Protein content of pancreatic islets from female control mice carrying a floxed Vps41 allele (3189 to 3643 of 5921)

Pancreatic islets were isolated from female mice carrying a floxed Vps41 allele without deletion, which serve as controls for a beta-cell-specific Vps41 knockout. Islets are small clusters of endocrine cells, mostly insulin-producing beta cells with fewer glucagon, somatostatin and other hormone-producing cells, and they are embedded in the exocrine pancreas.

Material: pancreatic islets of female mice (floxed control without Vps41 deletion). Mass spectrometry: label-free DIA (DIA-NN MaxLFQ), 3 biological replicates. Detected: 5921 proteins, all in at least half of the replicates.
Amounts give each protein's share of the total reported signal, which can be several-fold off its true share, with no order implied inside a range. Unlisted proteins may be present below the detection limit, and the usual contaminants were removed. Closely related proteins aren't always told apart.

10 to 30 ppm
symbol,protein_name
Abcb9,ABC-type oligopeptide transporter ABCB9
Abhd6,Monoacylglycerol lipase ABHD6
Abr,Active breakpoint cluster region-related protein
Acaca,Acetyl-CoA carboxylase 1
Acbd6,Acyl-CoA-binding domain-containing protein 6
Acp6,Lysophosphatidic acid phosphatase type 6
Acsl4,Long-chain-fatty-acid--CoA ligase 4
Acsl5,Long-chain-fatty-acid--CoA ligase 5
Ado,2-aminoethanethiol dioxygenase
Afg3l1,Mitochondrial inner membrane m-AAA protease component AFG3L1
Aftph,Aftiphilin
Agap3,"Arf-GAP with GTPase, ANK repeat and PH domain-containing protein 3"
Agt,Angiotensinogen
Aida,"Axin interactor, dorsalization-associated protein"
Aip,AH receptor-interacting protein
Alg1,Chitobiosyldiphosphodolichol beta-mannosyltransferase
Alg9,"Alpha-1,2-mannosyltransferase ALG9"
Anapc5,Anaphase-promoting complex subunit 5
Ankfy1,Rabankyrin-5
Ankrd17,Ankyrin repeat domain-containing protein 17
Anks1a,Ankyrin repeat and SAM domain-containing protein 1A
Anks4b,Ankyrin repeat and SAM domain-containing protein 4B
Ano10,Anoctamin-10
Aoc3,Amine oxidase [copper-containing] 3
Ap1s1,AP-1 complex subunit sigma-1A
Appl2,DCC-interacting protein 13-beta
Aqr,RNA helicase aquarius
Arb2a,Cotranscriptional regulator ARB2A
Arfgef1,Brefeldin A-inhibited guanine nucleotide-exchange protein 1
Arfrp1,ADP-ribosylation factor-related protein 1
Arhgap5,Rho GTPase-activating protein 5
Arhgef1,Rho guanine nucleotide exchange factor 1
Arhgef2,Rho guanine nucleotide exchange factor 2
Arhgef40,Rho guanine nucleotide exchange factor 40
Arhgef6/Arhgef7,Rho guanine nucleotide exchange factor 6
Arid1b,AT-rich interactive domain-containing protein 1B
Armc6,Armadillo repeat-containing protein 6
Asah2,Neutral ceramidase
Ash2l,Set1/Ash2 histone methyltransferase complex subunit ASH2
Asph,Aspartyl/asparaginyl beta-hydroxylase
Aspscr1,Tether containing UBX domain for GLUT4
Ate1,Arginyl-tRNA--protein transferase 1
Atg4b,Cysteine protease ATG4B
Atp2c1,Calcium-transporting ATPase type 2C member 1
Aven,Cell death regulator Aven
AW551984,Expressed sequence AW551984
B4gat1,"Beta-1,4-glucuronyltransferase 1"
Bacc1,BPTF-associated chromatin complex component 1
Bag1,BAG family molecular chaperone regulator 1
Bag3,BAG family molecular chaperone regulator 3
Bag5,BAG family molecular chaperone regulator 5
Bcr,Breakpoint cluster region protein
Birc6,Dual E2 ubiquitin-conjugating enzyme/E3 ubiquitin-protein ligase BIRC6
Borcs5,BLOC-1-related complex subunit 5
Borcs6,BLOC-1-related complex subunit 6
Borcs8,BLOC-1-related complex subunit 8
Bsdc1,BSD domain-containing protein 1
C2cd4c,C2 calcium-dependent domain-containing protein 4C
C4b,Complement C4-B
Ca2,Carbonic anhydrase 2
Casp6,Caspase-6
Cc2d1a,Coiled-coil and C2 domain-containing protein 1A
Ccdc12,Coiled-coil domain-containing protein 12
Ccdc124,Coiled-coil domain-containing protein 124
Ccdc25,Coiled-coil domain-containing protein 25
Ccdc43,Coiled-coil domain-containing protein 43
Ccdc9,Coiled-coil domain-containing protein 9
Ccdc91,Coiled-coil domain-containing protein 91
Ccpg1,Cell cycle progression protein 1
Ccz1,Vacuolar fusion protein CCZ1 homolog
Cd2bp2,CD2 antigen cytoplasmic tail-binding protein 2
Cd74,H-2 class II histocompatibility antigen gamma chain
Cd99,CD99 antigen
Cdc42bpb,Serine/threonine-protein kinase MRCK beta
Cdk4,Cyclin-dependent kinase 4
Cdkn1b,Cyclin-dependent kinase inhibitor 1B
Cdkn2c,Cyclin-dependent kinase 4 inhibitor C
Celf2,CUGBP Elav-like family member 2
Cfap20,Cilia- and flagella-associated protein 20
Cggbp1,CGG triplet repeat-binding protein 1
Chic1,Cysteine-rich hydrophobic domain-containing protein 1
Chmp2a,Charged multivesicular body protein 2a
Chmp7,Charged multivesicular body protein 7
Ciao1,Probable cytosolic iron-sulfur protein assembly protein CIAO1
Clcc1,Chloride channel CLIC-like protein 1
Clic5,Chloride intracellular channel protein 5
Clstn3,Calsyntenin-3
Cnot7,CCR4-NOT transcription complex subunit 7
Cnot9,CCR4-NOT transcription complex subunit 9
Cnrip1,CB1 cannabinoid receptor-interacting protein 1
Coa6,Cytochrome c oxidase assembly factor 6 homolog
Col1a1,Collagen alpha-1(I) chain
Commd4,COMM domain-containing protein 4
Commd6,COMM domain-containing protein 6
Commd9,COMM domain-containing protein 9
Comtd1,Catechol O-methyltransferase domain-containing protein 1
Cops7b,COP9 signalosome complex subunit 7b
Coq8b,"Atypical kinase COQ8B, mitochondrial"
Cpsf3,Cleavage and polyadenylation specificity factor subunit 3
Crnkl1,Crooked neck-like protein 1
Crtap,Cartilage-associated protein
Csk,Tyrosine-protein kinase CSK
Cstf1,Cleavage stimulation factor subunit 1
Ctcf,Transcriptional repressor CTCF
Ctnna2,Catenin alpha-2
Ctr9,RNA polymerase-associated protein CTR9 homolog
Ctsc,Dipeptidyl peptidase 1
Cul4a,Cullin-4A
Cwc22,Pre-mRNA-splicing factor CWC22 homolog
Cwf19l1,CWF19-like protein 1
Cyfip1,Cytoplasmic FMR1-interacting protein 1
Dars2,"Aspartate--tRNA ligase, mitochondrial"
Dcaf1,DDB1- and CUL4-associated factor 1
Dcaf11,DDB1- and CUL4-associated factor 11
Dcun1d1,DCN1-like protein 1
Ddx50,ATP-dependent RNA helicase DDX50
Dffa,DNA fragmentation factor subunit alpha
Dglucy,"D-glutamate cyclase, mitochondrial"
Dhrs7b,Dehydrogenase/reductase SDR family member 7B
Dhx29,ATP-dependent RNA helicase DHX29
Dhx30,ATP-dependent RNA helicase DHX30
Dipk2a,Divergent protein kinase domain 2A
Dlgap4,Disks large-associated protein 4
Dmbt1,Scavenger receptor cysteine-rich domain-containing protein DMBT1
Dnajb4,DnaJ homolog subfamily B member 4
Dnajc1,DnaJ homolog subfamily C member 1
Dnajc2,DnaJ homolog subfamily C member 2
Dock9,Dedicator of cytokinesis protein 9
Dpagt1,UDP-N-acetylglucosamine--dolichyl-phosphate N-acetylglucosaminephosphotransferase
Dpysl3,Dihydropyrimidinase-related protein 3
Dsg2,Desmoglein-2
Dstyk,Dual serine/threonine and tyrosine protein kinase
Dus3l,tRNA-dihydrouridine(47) synthase [NAD(P)(+)]-like
Dysf,Dysferlin
Ears2,"Nondiscriminating glutamyl-tRNA synthetase EARS2, mitochondrial"
Edem3,ER degradation-enhancing alpha-mannosidase-like protein 3
Eef1akmt2,EEF1A lysine methyltransferase 2
Elavl2/Elavl4,ELAV-like protein 2
Elp5,Elongator complex protein 5
Emc10,ER membrane protein complex subunit 10
Eny2,Transcription and mRNA export factor ENY2
Epb41l2,Band 4.1-like protein 2
Epha7,Ephrin type-A receptor 7
Ergic2,Endoplasmic reticulum-Golgi intermediate compartment protein 2
Ern1,Serine/threonine-protein kinase/endoribonuclease IRE1
Exog,"Nuclease EXOG, mitochondrial"
Exosc6,Exosome complex component MTR3
Fadd,FAS-associated death domain protein
Fam135a,Protein FAM135A
Fam177a1,Protein FAM177A1
Fam234a,Protein FAM234A
Fam234b,Protein FAM234B
Farp1,"FERM, ARHGEF and pleckstrin domain-containing protein 1"
Fbxl15,F-box/LRR-repeat protein 15
Fbxo3,F-box only protein 3
Fbxo6,F-box only protein 6
Fbxo7,F-box only protein 7
Fcsk,L-fucose kinase
Fdx2,"Ferredoxin-2, mitochondrial"
Fhl1,Four and a half LIM domains protein 1
Frg1,Protein FRG1
Gabarapl1,Gamma-aminobutyric acid receptor-associated protein-like 1
Gabarapl2,Gamma-aminobutyric acid receptor-associated protein-like 2
Gapvd1,GTPase-activating protein and VPS9 domain-containing protein 1
Gatc,"Glutamyl-tRNA(Gln) amidotransferase subunit C, mitochondrial"
Gclc,Glutamate--cysteine ligase catalytic subunit
Gm56451,"Predicted gene, 56451"
Gng10,Guanine nucleotide-binding protein G(I)/G(S)/G(O) subunit gamma-10
Golph3l,Golgi phosphoprotein 3-like
Gorasp1,Golgi reassembly-stacking protein 1
Gpatch11,G patch domain-containing protein 11
Grk2,Beta-adrenergic receptor kinase 1
Gstk1,Glutathione S-transferase kappa 1
Gtf2f1,General transcription factor IIF subunit 1
Gtf3c3,"General transcription factor IIIC, polypeptide 3"
Gtf3c5,General transcription factor 3C polypeptide 5
Gtpbp3,"5-taurinomethyluridine-[tRNA] synthase subunit GTPB3, mitochondrial"
Guf1,"Translation factor Guf1, mitochondrial"
Hap1,Huntingtin-associated protein 1
Heatr5b,HEAT repeat-containing protein 5B
Hectd1,E3 ubiquitin-protein ligase HECTD1
Herc1,HECT and RLD domain-containing E3 ubiquitin protein ligase family member 1
Hook3,Protein Hook homolog 3
Hs2st1,Heparan sulfate 2-O-sulfotransferase 1
Hscb,Iron-sulfur cluster co-chaperone protein HscB
Hspb8,Heat shock protein beta-8
Icam1,Intercellular adhesion molecule 1
Ide,Insulin-degrading enzyme
Idua,Alpha-L-iduronidase
Igbp1,Immunoglobulin-binding protein 1
Igfbp2,Insulin-like growth factor-binding protein 2
Ilrun,Protein ILRUN
Insm1,Insulinoma-associated protein 1
Ints1,Integrator complex subunit 1
Ints12,Integrator complex subunit 12
IntS13,Integrator complex subunit 13
Ints5,Integrator complex subunit 5
Irf2bpl,Probable E3 ubiquitin-protein ligase IRF2BPL
Isy1,Pre-mRNA-splicing factor ISY1 homolog
Itpr3,"Inositol 1,4,5-trisphosphate-gated calcium channel ITPR3"
Iws1,Protein IWS1 homolog
Jakmip1,Janus kinase and microtubule-interacting protein 1
Kiaa0513,Uncharacterized protein KIAA0513
Kyat1,Kynurenine--oxoglutarate transaminase 1
Lamc1,Laminin subunit gamma-1
Larp1b,"La ribonucleoprotein domain family, member 1B"
Larp7,La-related protein 7
Lemd3,Inner nuclear membrane protein Man1
Lgals12,Galectin-12
Lgi1,Leucine-rich glioma-inactivated protein 1
Llgl2,LLGL scribble cell polarity complex component 2
Lrrc40,Leucine-rich repeat-containing protein 40
Lsg1,Large subunit GTPase 1 homolog
Lsp1,Lymphocyte-specific protein 1
Lsr,Lipolysis-stimulated lipoprotein receptor
Luc7l,Putative RNA-binding protein Luc7-like 1
Maged2,Maged2 protein
Map3k2,Mitogen-activated protein kinase kinase kinase 2
Map4k4/Mink1,Mitogen-activated protein kinase kinase kinase kinase 4
Mark2,Serine/threonine-protein kinase MARK2
Mavs,Mitochondrial antiviral-signaling protein
Mblac2,Acyl-coenzyme A thioesterase MBLAC2
Meak7,MTOR-associated protein MEAK7
Mfn2,Mitofusin-2
Mgll,Monoglyceride lipase
Mindy1,Ubiquitin carboxyl-terminal hydrolase MINDY-1
Mios,GATOR2 complex protein MIOS
Mmaa,"Methylmalonic aciduria type A homolog, mitochondrial"
Mrpl16,Large ribosomal subunit protein uL16m
Mrpl18,Large ribosomal subunit protein uL18m
Mrpl24,Large ribosomal subunit protein uL24m
Mrpl37,Large ribosomal subunit protein mL37
Mrpl38,Large ribosomal subunit protein mL38
Mrpl39,Large ribosomal subunit protein mL39
Mrpl43,Large ribosomal subunit protein mL43
Mrps16,Small ribosomal subunit protein bS16m
Mrps30,Large ribosomal subunit protein mL65
Mrps34,Small ribosomal subunit protein mS34
Mrto4,mRNA turnover protein 4 homolog
Mt-Cyb,Cytochrome b
Mtcl3,Microtubule cross-linking factor 3
Mtmr3,"Phosphatidylinositol-3,5-bisphosphate 3-phosphatase MTMR3"
Naa10,N-alpha-acetyltransferase 10
Naa30,N-alpha-acetyltransferase 30
Nbdy,Negative regulator of P-body association
Nck2,Cytoplasmic protein NCK2
Ncor2,Nuclear receptor corepressor 2
Ndufaf2,NADH dehydrogenase [ubiquinone] 1 alpha subcomplex assembly factor 2
Ndufaf4,NADH dehydrogenase [ubiquinone] 1 alpha subcomplex assembly factor 4
Ndufaf6,"NADH dehydrogenase (ubiquinone) complex I, assembly factor 6"
Nectin3,Nectin-3
Nek9,Serine/threonine-protein kinase Nek9
Nelfcd,Negative elongation factor D
Nelfe,Negative elongation factor E
Nln,"Neurolysin, mitochondrial"
Nr3c1,Glucocorticoid receptor
Nrf1,Nuclear respiratory factor 1
Nt5dc3,5'-nucleotidase domain-containing protein 3
Nub1,NEDD8 ultimate buster 1
Nubp1,Cytosolic Fe-S cluster assembly factor NUBP1
Nubpl,Iron-sulfur cluster transfer protein NUBPL
Numb,Protein numb homolog
Numbl,Numb-like protein
Nup107,Nuclear pore complex protein Nup107
Nup153,Nuclear pore complex protein Nup153
Nup214,Nuclear pore complex protein Nup214
Nup43,Nucleoporin Nup43
Nup50,Nuclear pore complex protein Nup50
Nup54,Nuclear pore complex protein Nup54
Nup88,Nuclear pore complex protein Nup88
Oaf,Out at first protein homolog
Oga,Protein O-GlcNAcase
Ogfr,Opioid growth factor receptor
Osbpl9,Oxysterol-binding protein-related protein 9
P3h4,Endoplasmic reticulum protein SC65
Papola,Poly(A) polymerase alpha
Papss1,Bifunctional 3'-phosphoadenosine 5'-phosphosulfate synthase 1
Pawr,PRKC apoptosis WT1 regulator protein
Pcif1,mRNA (2'-O-methyladenosine-N(6)-)-methyltransferase
Pclo,Protein piccolo
Pde4dip,Myomegalin
Pde5a,"cGMP-specific 3',5'-cyclic phosphodiesterase"
Pdlim1,PDZ and LIM domain protein 1
Pdp2,"[Pyruvate dehydrogenase [acetyl-transferring]]-phosphatase 2, mitochondrial"
Pdpk1,3-phosphoinositide-dependent protein kinase 1
Pdzd8,PDZ domain-containing protein 8
Pelo,Protein pelota homolog
Pelp1,"Proline-, glutamic acid- and leucine-rich protein 1"
Pfkp,"ATP-dependent 6-phosphofructokinase, platelet type"
Phip,PH-interacting protein
Pik3c2a,Phosphatidylinositol 4-phosphate 3-kinase C2 domain-containing subunit alpha
Pik3c3,Phosphatidylinositol 3-kinase catalytic subunit type 3
Pip4p2,"Type 2 phosphatidylinositol 4,5-bisphosphate 4-phosphatase"
Pitpnm1,Membrane-associated phosphatidylinositol transfer protein 1
Pkn2,Serine/threonine-protein kinase N2
Pla2g2f,Group IIF secretory phospholipase A2
Plekha5,"Pleckstrin homology domain-containing, family A member 5"
Plrg1,Pleiotropic regulator 1
Plscr1,Phospholipid scramblase 1
Podxl,Podocalyxin
Pofut1,GDP-fucose protein O-fucosyltransferase 1
Polr2h,"DNA-directed RNA polymerases I, II, and III subunit RPABC3"
Polr2j,DNA-directed RNA polymerase II subunit RPB11
Pon2,Serum paraoxonase/arylesterase 2
Postn,Periostin
Ppfia1,Ppfia1 protein
Ppp1r12c,Protein phosphatase 1 regulatory subunit 12C
Ppp4r3a,Serine/threonine-protein phosphatase 4 regulatory subunit 3A
Ppp6r1,Serine/threonine-protein phosphatase 6 regulatory subunit 1
Prkab1,5'-AMP-activated protein kinase subunit beta-1
Prp4k,Serine/threonine-protein kinase PRP4 homolog
Prph,Peripherin
Psen2,Presenilin-2
Ptdss1,Phosphatidylserine synthase 1
Pten,"Phosphatidylinositol 3,4,5-trisphosphate 3-phosphatase and dual-specificity protein phosphatase PTEN"
Ptges2,Prostaglandin E synthase 2
Ptpn9,Tyrosine-protein phosphatase non-receptor type 9
Q8C3W1,Uncharacterized protein C1orf198 homolog
Q9CRC3,UPF0235 protein C15orf40 homolog
Q9D7E4,UPF0449 protein C19orf25 homolog
Qrich1,Transcriptional regulator QRICH1
Qtrt1,Queuine tRNA-ribosyltransferase catalytic subunit 1
Rab24,Ras-related protein Rab-24
Rab28,Ras-related protein Rab-28
Rab6b,Ras-related protein Rab-6B
Rabep2,Rab GTPase-binding effector protein 2
Rabl3,Rab-like protein 3
Rcor1,REST corepressor 1
Reps2,RalBP1-associated Eps domain-containing protein 2
Rflna,Refilin-A
Rgn,Regucalcin
Rhot2,Mitochondrial Rho GTPase 2
Rhpn2,Rhophilin-2
Rigi,Antiviral innate immune response receptor RIG-I
Rint1,RAD50-interacting protein 1
Riox2,Ribosomal oxygenase 2
Rnf14,E3 ubiquitin-protein ligase RNF14
Rnf2,E3 ubiquitin-protein ligase RING2
Rnf20,E3 ubiquitin-protein ligase BRE1A
Rnf40,E3 ubiquitin-protein ligase BRE1B
Rras,Ras-related protein R-Ras
RtcA,RNA 3'-terminal phosphate cyclase
Sarm1,NAD(+) hydrolase SARM1
Sco1,"Protein SCO1 homolog, mitochondrial"
Sdk2,Protein sidekick-2
Sec24a,Protein transport protein Sec24A
Septin10,Septin-10
Septin4,Septin-4
Serpind1,Heparin cofactor 2
Sf3b4,Splicing factor 3B subunit 4
Sgpp1,Sphingosine-1-phosphate phosphatase 1
Sgsh,Heparan N-sulfatase
Sgsm2,Small G protein signaling modulator 2
Sh2b1,SH2B adapter protein 1
Shoc2,Leucine-rich repeat protein SHOC-2
Sik3,Serine/threonine-protein kinase SIK3
Slc24a2,Sodium/potassium/calcium exchanger 2
Slc25a35,Solute carrier family 25 member 35
Slc25a53,"Solute carrier family 25, member 53"
Slc30a5,Proton-coupled zinc antiporter SLC30A5
Slc35e1,Solute carrier family 35 member E1
Slc9a7,Sodium/hydrogen exchanger 7
Slirp,"SRA stem-loop-interacting RNA-binding protein, mitochondrial"
Smap,Small acidic protein
Smarca4/Smarca2,SWI/SNF-related matrix-associated actin-dependent regulator of chromatin subfamily A member 4
Smndc1,Survival of motor neuron-related-splicing factor 30
Snx17,Sorting nexin-17
Snx18,Sorting nexin-18
Sorbs1,Sorbin and SH3 domain-containing protein 1
Sowahc,Ankyrin repeat domain-containing protein SOWAHC
Spg21,Maspardin
Spg7,Mitochondrial inner membrane m-AAA protease component paraplegin
Spryd4,SPRY domain-containing protein 4
Sqle,Squalene monooxygenase
Sqstm1,Sequestosome-1
Srp19,Signal recognition particle 19 kDa protein
Srpk2,SRSF protein kinase 2
Ssbp2/Ssbp3,Single-stranded DNA-binding protein 2
St8sia1,"Alpha-N-acetylneuraminide alpha-2,8-sialyltransferase"
Stag2,Cohesin subunit SA-2
Stard5,StAR-related lipid transfer protein 5
Stat1,Signal transducer and activator of transcription 1
Strn,Striatin
Strn4,Striatin-4
Stx16,Syntaxin-16
Stxbp3,Syntaxin-binding protein 3
Sumf1,Formylglycine-generating enzyme
Synpo,Synaptopodin
Synrg,Synergin gamma
Syt7,Synaptotagmin-7
Szrd1,SUZ RNA-binding domain-containing
Tagln,Transgelin
Tanc2,Protein TANC2
Taok3,Serine/threonine-protein kinase TAO3
Tap2,Antigen peptide transporter 2
Tatdn1,Deoxyribonuclease TATDN1
Tceal3,Transcription elongation factor A protein-like 3
Tcf25,Ribosome quality control complex subunit TCF25
Tdrkh,Tudor and KH domain-containing protein
Tes,Testin
Tfip11,Tuftelin-interacting protein 11
Tfrc,Transferrin receptor protein 1
Thoc6,THO complex subunit 6 homolog
Tm9sf1,Transmembrane 9 superfamily member 1
Tmco3,Transmembrane and coiled-coil domain-containing protein 3
Tmem115,Transmembrane protein 115
Tmem201,Transmembrane protein 201
Tmem230,Transmembrane protein 230
Tmem231,Transmembrane protein 231
Tmem245,Transmembrane protein 245
Tmem9,Proton-transporting V-type ATPase complex assembly regulator TMEM9
Tnr,Tenascin-R
Tns3,Tensin-3
Tor1a,Torsin-1A
Tor2a,Torsin-2A
Tpd52l1,Tumor protein D53
Trabd,TraB domain-containing protein
Trappc12,Trafficking protein particle complex subunit 12
Trappc2,Trafficking protein particle complex subunit 2
Trip12,E3 ubiquitin-protein ligase TRIP12
Trip4,Activating signal cointegrator 1
Trmt5,tRNA (guanine(37)-N(1))-methyltransferase
Ttyh2,Protein tweety homolog 2
Twf2,Twinfilin-2
Ube4b,Ubiquitin conjugation factor E4 B
Ubxn6,UBX domain-containing protein 6
Uck2,Uridine-cytidine kinase 2
Unc45a,Protein unc-45 homolog A
Usp35,Ubiquitin-specific peptidase 35
Usp4,Ubiquitin carboxyl-terminal hydrolase 4
Usp47,Ubiquitin carboxyl-terminal hydrolase 47
Vgf,Neurosecretory protein VGF
Vma12,Vacuolar ATPase assembly protein VMA12
Vps13a,Intermembrane lipid transfer protein VPS13A
Vps16,Vacuolar protein sorting-associated protein 16 homolog
Vps33b,Vacuolar protein sorting-associated protein 33B
Vps35l,VPS35 endosomal protein-sorting factor-like
Washc1,WASH complex subunit 1
Wdr12,Ribosome biogenesis protein WDR12
Wdr77,Methylosome protein WDR77
Wipf2,WAS/WASL-interacting protein family member 2
Wipi2,WD repeat domain phosphoinositide-interacting protein 2
Xab2,Pre-mRNA-splicing factor SYF1
Xpnpep3,Xaa-Pro aminopeptidase 3
Xrn1,5'-3' exoribonuclease 1
Yipf2,Protein YIPF2
Ylpm1,YLP motif-containing protein 1
Yrdc,Threonylcarbamoyl-AMP synthase
Zcchc8,Zinc finger CCHC domain-containing protein 8
Zdhhc2,Palmitoyltransferase ZDHHC2
Zfyve16,Zinc finger FYVE domain-containing protein 16
Znf512,Zinc finger protein 512
Znrd2,Protein ZNRD2
Znrf2,E3 ubiquitin-protein ligase ZNRF2
Zpr1,Zinc finger protein ZPR1